# Rattus norvegicus Pltp Phospholipid transfer protein [E9PSP1]

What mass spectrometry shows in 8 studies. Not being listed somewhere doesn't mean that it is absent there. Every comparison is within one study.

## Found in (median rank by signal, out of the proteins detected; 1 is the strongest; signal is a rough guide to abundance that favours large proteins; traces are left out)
cerebrospinal fluid [#190 of 730 (2 studies, 130 to 240)]
cerebral cortex [#2300 of 3900 (1 study)]
primitive heart tube [#3300 of 7100 (1 study)]
heart primordium [#3700 of 7200 (1 study)]
cerebellum molecular layer [#3400 of 5100 (1 study)]
hippocampus [#4600 of 8500 (2 studies, 3800 to 5400)]

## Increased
MCAO with 7 days reperfusion vs sham — right cerebral cortex of adult rats — 2.5-fold (n=4)
MCAO with 14 days reperfusion vs sham — right cerebral cortex of adult rats — 2.1-fold (n=4)
NHE6 knockout vs wild type — hippocampus of 8.5-month-old male rats — 1.4-fold (n=7)

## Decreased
angiotumoroid (tumor cells plus microvascular fragments) vs microvascular fragment spheroid — angiotumoroids of primary rat breast tumor cells co-cultured with adipose-derived microvascular fragments in low-attachment culture vs spheroids of rat adipose-derived microvascular fragments grown in low-attachment culture — quantified only in MVF spheroid (n=4)